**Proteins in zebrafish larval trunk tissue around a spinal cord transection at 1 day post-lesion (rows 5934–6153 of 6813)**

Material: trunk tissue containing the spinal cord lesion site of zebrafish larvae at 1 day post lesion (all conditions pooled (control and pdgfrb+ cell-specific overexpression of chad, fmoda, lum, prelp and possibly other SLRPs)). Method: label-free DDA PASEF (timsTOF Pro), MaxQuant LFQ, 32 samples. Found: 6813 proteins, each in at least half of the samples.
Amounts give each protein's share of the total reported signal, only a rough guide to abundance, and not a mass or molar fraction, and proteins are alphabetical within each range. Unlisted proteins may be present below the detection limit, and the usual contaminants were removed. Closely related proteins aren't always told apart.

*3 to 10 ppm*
{"gene": "A0A0G2L6L8", "name": "Receptor protein-tyrosine kinase"}
{"gene": "A0A2R8QNC7", "name": "Uncharacterized protein"}
{"gene": "a1cf", "name": "Apobec1 complementation factor"}
{"gene": "a2m3b", "name": "Uncharacterized protein LOC100101650 precursor"}
{"gene": "aar2", "name": "AAR2 splicing factor homolog"}
{"gene": "abca1a", "name": "ATP-binding cassette, sub-family A (ABC1), member 1A"}
{"gene": "abcc4", "name": "ATP-binding cassette sub-family C member 7"}
{"gene": "abhd17aa", "name": "Abhydrolase domain-containing 17A, depalmitoylase a"}
{"gene": "abhd4", "name": "Abhydrolase domain-containing 4, N-acyl phospholipase B"}
{"gene": "actr5", "name": "Actin-related protein 5"}
{"gene": "adnp2a", "name": "Activity-dependent neuroprotective protein 2a"}
{"gene": "aif1l", "name": "Allograft inflammatory factor 1-like"}
{"gene": "akt2l", "name": "Non-specific serine/threonine protein kinase"}
{"gene": "alpi.1", "name": "Alkaline phosphatase"}
{"gene": "amph", "name": "Amphiphysin"}
{"gene": "ankrd46a", "name": "Ankyrin repeat domain 46a"}
{"gene": "ap1g2", "name": "AP-1 complex subunit gamma"}
{"gene": "apoob", "name": "MICOS complex subunit"}
{"gene": "arhgap31", "name": "Rho GTPase-activating protein 31"}
{"gene": "arhgef2", "name": "Rho guanine nucleotide exchange factor 2 isoform X1"}
{"gene": "arhgef25b", "name": "Rho guanine nucleotide exchange factor (GEF) 25b"}
{"gene": "arl2", "name": "ADP-ribosylation factor-like 2"}
{"gene": "arntl2", "name": "Aryl hydrocarbon receptor nuclear translocator-like 2"}
{"gene": "asb12b", "name": "Ankyrin repeat and SOCS box-containing 12b"}
{"gene": "asb2a.1", "name": "Ankyrin repeat and SOCS box-containing 2a, tandem duplicate 1"}
{"gene": "atf7ip2", "name": "Activating transcription factor 7-interacting protein 2"}
{"gene": "atl1", "name": "Atlastin GTPase 1"}
{"gene": "b3galtla", "name": "Beta 3-glucosyltransferase a"}
{"gene": "c19orf12b2", "name": "Protein C19orf12 homolog-like"}
{"gene": "ca8", "name": "Carbonic anhydrase VIII"}
{"gene": "calml4a", "name": "Calmodulin-like 4a"}
{"gene": "card9", "name": "CARD domain-containing protein"}
{"gene": "casp9", "name": "Caspase 9, apoptosis-related cysteine peptidase"}
{"gene": "ccar2", "name": "Cell cycle and apoptosis regulator 2"}
{"gene": "cdaa", "name": "Cytidine deaminase"}
{"gene": "cdc27", "name": "Cell division cycle 27"}
{"gene": "cdk12", "name": "Cyclin-dependent kinase 12"}
{"gene": "cdk13", "name": "Cyclin-dependent kinase 13"}
{"gene": "cdkn2aipnl", "name": "CDKN2A-interacting protein N-terminal-like"}
{"gene": "cebpb", "name": "CCAAT/enhancer-binding protein"}
{"gene": "cep170aa", "name": "Centrosomal protein 170Aa"}
{"gene": "cgna", "name": "Cingulin a"}
{"gene": "chaf1a", "name": "Chromatin assembly factor 1 subunit A"}
{"gene": "chat", "name": "Choline O-acetyltransferase"}
{"gene": "chmp1a", "name": "Charged multivesicular body protein 1a"}
{"gene": "ciz1a", "name": "Cdkn1a-interacting zinc finger protein 1a"}
{"gene": "cmc1", "name": "COX assembly mitochondrial protein"}
{"gene": "cnrip1a", "name": "CB1 cannabinoid receptor-interacting protein 1"}
{"gene": "cntn1a", "name": "Contactin-1a"}
{"gene": "cog8", "name": "Conserved oligomeric Golgi complex subunit 8"}
{"gene": "cptp", "name": "Ceramide-1-phosphate transfer protein"}
{"gene": "cpz", "name": "FZ domain-containing protein"}
{"gene": "csnk1da/csnk1db", "name": "Casein kinase I isoform delta-A"}
{"gene": "csrp2", "name": "Cysteine and glycine-rich protein 2"}
{"gene": "ctdp1", "name": "RNA polymerase II subunit A C-terminal domain phosphatase"}
{"gene": "ctnnal1", "name": "Catenin (cadherin-associated protein), alpha-like 1"}
{"gene": "ctssb.2", "name": "Cathepsin S, ortholog 2, tandem duplicate 2"}
{"gene": "cwc27", "name": "Spliceosome-associated protein CWC27 homolog"}
{"gene": "daam1b", "name": "Daam1l protein"}
{"gene": "dctn6", "name": "Dynactin subunit 6"}
{"gene": "ddc", "name": "Ddc protein"}
{"gene": "ddx20", "name": "Probable ATP-dependent RNA helicase DDX20"}
{"gene": "ddx28", "name": "RNA helicase"}
{"gene": "dffa", "name": "DNA fragmentation factor, alpha polypeptide"}
{"gene": "dfna5b", "name": "Deafness, autosomal dominant 5"}
{"gene": "dgcr8", "name": "DGCR8 microprocessor complex subunit"}
{"gene": "dgkza", "name": "Diacylglycerol kinase"}
{"gene": "dnajc1", "name": "DnaJ (Hsp40) homolog, subfamily C, member 1"}
{"gene": "dpcd", "name": "Protein DPCD"}
{"gene": "dpf2l", "name": "D4, zinc and double PHD fingers family 2,-like"}
{"gene": "dph2", "name": "2-(3-amino-3-carboxypropyl)histidine synthase subunit 2"}
{"gene": "dpys", "name": "Dihydropyrimidinase"}
{"gene": "dyrk1ab", "name": "Dual-specificity kinase"}
{"gene": "dyrk4", "name": "Dual-specificity kinase"}
{"gene": "eef1a1l1", "name": "Elongation factor 1-alpha"}
{"gene": "elmsan1b", "name": "ELM2 and Myb/SANT-like domain containing 1b"}
{"gene": "eps8l3", "name": "EPS8-like 3b"}
{"gene": "ercc2", "name": "General transcription and DNA repair factor IIH helicase subunit XPD"}
{"gene": "ero1a", "name": "ERO1-like protein alpha"}
{"gene": "esyt3", "name": "Extended synaptotagmin-like protein 3"}
{"gene": "fam160a1", "name": "Family with sequence similarity 160 member A1a"}
{"gene": "fbxo40.1", "name": "F-box protein 40, tandem duplicate 1"}
{"gene": "fbxo44", "name": "F-box protein 44"}
{"gene": "glb1l", "name": "Acid beta-galactosidase"}
{"gene": "glceb", "name": "D-glucuronyl C5-epimerase B"}
{"gene": "gle1", "name": "mRNA export factor GLE1"}
{"gene": "gna15.1", "name": "Guanine nucleotide-binding protein (G protein), alpha 15 (Gq class), tandem duplicate 1"}
{"gene": "golga5", "name": "Golgin subfamily A member 5"}
{"gene": "grk6", "name": "G protein-coupled receptor kinase"}
{"gene": "hapln1b", "name": "Hyaluronan and proteoglycan link protein 1"}
{"gene": "hmbox1a", "name": "HNF-1_N domain-containing protein"}
{"gene": "hnf1ba/hnf1bb", "name": "Hepatocyte nuclear factor 1-beta-A"}
{"gene": "inpp5f", "name": "Phosphatidylinositide phosphatase SAC2"}
{"gene": "ireb2", "name": "Iron-responsive element-binding protein 2"}
{"gene": "isca1", "name": "Iron-sulfur cluster assembly 1 homolog, mitochondrial"}
{"gene": "isca2", "name": "Iron-sulfur cluster assembly 2"}
{"gene": "kat8", "name": "Histone acetyltransferase"}
{"gene": "kbtbd8", "name": "Kelch repeat and BTB domain-containing protein 8"}
{"gene": "kif13bb", "name": "Kinesin family member 13Bb"}
{"gene": "kif15", "name": "Kinesin family member 15"}
{"gene": "lcp2a", "name": "Lymphocyte cytosolic protein 2a"}
{"gene": "letm1", "name": "Mitochondrial proton/calcium exchanger protein"}
{"gene": "LOC100331354", "name": "Dpy-19-like 1, like (H. sapiens)"}
{"gene": "LOC100334801", "name": "Uncharacterized protein"}
{"gene": "LOC100537991", "name": "Proline dehydrogenase"}
{"gene": "LOC561737", "name": "Phosphatidylinositol-4,5-bisphosphate 3-kinase"}
{"gene": "lpgat1", "name": "Lysophosphatidylglycerol acyltransferase 1"}
{"gene": "mag", "name": "Myelin-associated glycoprotein"}
{"gene": "mboat7", "name": "Membrane-bound acylglycerophosphatidylinositol O-acyltransferase mboat7"}
{"gene": "med16", "name": "Mediator of RNA polymerase II transcription subunit 16"}
{"gene": "med18", "name": "Mediator of RNA polymerase II transcription subunit 18"}
{"gene": "mfn2", "name": "Mitofusin 2"}
{"gene": "mia2", "name": "MIA SH3 domain ER export factor 2"}
{"gene": "mindy1", "name": "Ubiquitin carboxyl-terminal hydrolase MINDY-1"}
{"gene": "mkln1", "name": "Muskelin 1, intracellular mediator-containing kelch motifs"}
{"gene": "mpzl2b", "name": "Epithelial V-like antigen 1"}
{"gene": "mrps21", "name": "Mitochondrial ribosomal protein S21"}
{"gene": "mycbp", "name": "MYC-binding protein"}
{"gene": "myo15b", "name": "Myosin XVB"}
{"gene": "naa38", "name": "N-alpha-acetyltransferase 38, NatC auxiliary subunit"}
{"gene": "narf", "name": "Nuclear prelamin A recognition factor"}
{"gene": "ndor1", "name": "NADPH-dependent diflavin oxidoreductase 1"}
{"gene": "nefla", "name": "Neurofilament, light polypeptide a"}
{"gene": "nme6", "name": "Nucleoside diphosphate kinase 6"}
{"gene": "nom1", "name": "Nucleolar protein with MIF4G domain 1"}
{"gene": "nudt8", "name": "Nudix (nucleoside diphosphate-linked moiety X)-type motif 8"}
{"gene": "orc4", "name": "Origin recognition complex subunit 4"}
{"gene": "pag1", "name": "Phosphoprotein membrane anchor with glycosphingolipid microdomains 1"}
{"gene": "pard3ba", "name": "Par-3 family cell polarity regulator beta a"}
{"gene": "pbx2", "name": "Pbxy homeodomain protein"}
{"gene": "pdcd2", "name": "Programmed cell death 2"}
{"gene": "pdgfrl", "name": "Platelet-derived growth factor receptor-like protein"}
{"gene": "pfkfb4a", "name": "6-phosphofructo-2-kinase"}
{"gene": "phf2", "name": "Lysine-specific demethylase phf2"}
{"gene": "pigs", "name": "Phosphatidylinositol glycan anchor biosynthesis, class S"}
{"gene": "pknox1.1", "name": "Homeodomain transcription factor Prep1"}
{"gene": "pld2", "name": "Phospholipase"}
{"gene": "plekha1a", "name": "Pleckstrin homology domain-containing, family A (phosphoinositide-binding-specific) member 1a"}
{"gene": "plpp7", "name": "Inactive phospholipid phosphatase 7"}
{"gene": "plxna2", "name": "Plexin A2"}
{"gene": "plxnd1", "name": "Plexin D1"}
{"gene": "polr1f", "name": "DNA-directed RNA polymerase I subunit RPA43"}
{"gene": "popdc2", "name": "Popeye domain-containing 2"}
{"gene": "pou2f1b", "name": "POU class 2 homeobox 1b"}
{"gene": "ppp2r5a", "name": "Serine/threonine protein phosphatase 2A regulatory subunit"}
{"gene": "prmt7", "name": "Protein arginine N-methyltransferase 7"}
{"gene": "psmg4", "name": "Proteasome (prosome, macropain) assembly chaperone 4"}
{"gene": "ptp4a2a", "name": "Protein tyrosine phosphatase 4A2a"}
{"gene": "r3hcc1l", "name": "R3H domain and coiled-coil-containing 1-like"}
{"gene": "rabgef1l", "name": "RAB guanine nucleotide exchange factor (GEF) 1,-like"}
{"gene": "ralbp1", "name": "RalA-binding protein 1"}
{"gene": "rars2", "name": "Arginyl-tRNA synthetase"}
{"gene": "rbm24b", "name": "RNA-binding motif protein 24b"}
{"gene": "rbsn", "name": "Rabenosyn, RAB effector"}
{"gene": "rcor3", "name": "REST corepressor 3"}
{"gene": "reep3", "name": "Receptor expression-enhancing protein 3"}
{"gene": "riok1", "name": "Serine/threonine-protein kinase RIO1"}
{"gene": "ripk2", "name": "Receptor-interacting serine-threonine kinase 2"}
{"gene": "rpp40", "name": "Ribonuclease P 40 subunit like"}
{"gene": "rps6ka3b", "name": "Ribosomal protein S6 kinase"}
{"gene": "rps6ka5", "name": "Ribosomal protein S6 kinase"}
{"gene": "rragca", "name": "Ras-related GTP-binding protein"}
{"gene": "sdf2", "name": "Stromal cell-derived factor 2"}
{"gene": "sepsecs", "name": "O-phosphoseryl-tRNA(Sec) selenium transferase"}
{"gene": "sh3d19", "name": "SH3 domain-containing 19"}
{"gene": "si:ch1073-340i21.3", "name": "Si:ch1073-340i21.3"}
{"gene": "si:ch1073-464p5.5", "name": ""}
{"gene": "si:ch211-113d11.5", "name": "Si:ch211-113d11.5"}
{"gene": "si:ch211-135f11.1", "name": "ArfGAP with RhoGAP domain, ankyrin repeat and PH domain 1a"}
{"gene": "si:ch211-166e11.5", "name": "Si:ch211-166e11.5"}
{"gene": "si:ch211-261p9.4", "name": "Si:ch211-261p9.4"}
{"gene": "si:ch73-40i7.5", "name": "Amyloid-beta A4 precursor protein-binding family A member 3"}
{"gene": "si:dkey-122a22.2", "name": "Si:dkey-122a22.2"}
{"gene": "si:dkey-147f3.8", "name": "Si:dkey-147f3.8"}
{"gene": "si:dkey-1k23.3", "name": "Si:dkey-1k23.3"}
{"gene": "si:dkey-23o4.5", "name": "Pogo transposable element-derived with ZNF domain b"}
{"gene": "si:dkey-27i16.2", "name": "Si:dkey-27i16.2"}
{"gene": "si:dkeyp-55f12.3", "name": "Si:dkeyp-55f12.3"}
{"gene": "sin3b", "name": "SIN3 homolog B, transcription regulator (Yeast)"}
{"gene": "slc4a10b", "name": "Anion exchange protein"}
{"gene": "smarca2", "name": "SWI/SNF-related, matrix-associated, actin-dependent regulator of chromatin, subfamily a, member 2"}
{"gene": "smg7", "name": "Nonsense-mediated mRNA decay factor SMG7"}
{"gene": "smpdl3a", "name": "Acid sphingomyelinase-like phosphodiesterase"}
{"gene": "snx24", "name": "Sorting nexin 24"}
{"gene": "sox6", "name": "SRY-box containing protein 6"}
{"gene": "spata2l", "name": "Spermatogenesis-associated 2-like"}
{"gene": "spg11", "name": "SPG11 vesicle-trafficking-associated, spatacsin"}
{"gene": "srgap3", "name": "SLIT-ROBO Rho GTPase-activating protein 3"}
{"gene": "stk16", "name": "Serine/threonine kinase 16"}
{"gene": "stk24b", "name": "Serine/threonine kinase 24b (STE20 homolog, yeast)"}
{"gene": "stx5a", "name": "Syntaxin 5A"}
{"gene": "synrg", "name": "Synergin, gamma"}
{"gene": "tdrkh", "name": "Tudor and KH domain-containing"}
{"gene": "thbs2b", "name": "Thrombospondin 2b"}
{"gene": "tomm6", "name": "Translocase of outer mitochondrial membrane 6 homolog (yeast)"}
{"gene": "tpmt", "name": "Probable thiopurine S-methyltransferase"}
{"gene": "tpte", "name": "Phosphatidylinositol-3,4,5-trisphosphate 3-phosphatase"}
{"gene": "trdn", "name": "Triadin"}
{"gene": "trim25", "name": "Tripartite motif-containing 25"}
{"gene": "trmt10c", "name": "Mitochondrial ribonuclease P protein 1"}
{"gene": "uck2a", "name": "Uridine-cytidine kinase 2-A"}
{"gene": "ugt5f1", "name": "UDP-glucuronosyltransferase"}
{"gene": "uhrf1bp1l", "name": "UHRF1-binding protein 1-like"}
{"gene": "unc119b", "name": "Protein unc-119 homolog B"}
{"gene": "usp33", "name": "Ubiquitin carboxyl-terminal hydrolase 33"}
{"gene": "vdrb", "name": "Vitamin D3 receptor B"}
{"gene": "vetz", "name": "Vezatin"}
{"gene": "washc3", "name": "WASH complex subunit 3"}
{"gene": "wdr83", "name": "WD repeat domain-containing protein 83"}
{"gene": "wipi1", "name": "WD repeat domain, phosphoinositide-interacting 1"}
{"gene": "xrcc4", "name": "X-ray repair-complementing defective repair in Chinese hamster cells 4"}
{"gene": "zbtb11", "name": "Zinc finger and BTB domain-containing 11"}
{"gene": "zgc:101553", "name": "Acyl-CoA thioesterase 19"}
{"gene": "zgc:101851", "name": "UPF0538 protein C2orf76 homolog"}
{"gene": "zgc:162184", "name": "Uncharacterized protein LOC559822"}
{"gene": "zgc:56622", "name": ""}
{"gene": "zgc:65873", "name": "UPF0690 protein C1orf52 homolog"}
{"gene": "zgc:66448", "name": ""}
{"gene": "znf271", "name": "Si:ch211-266d19.4"}
{"gene": "znrf2", "name": "E3 ubiquitin-protein ligase znrf2"}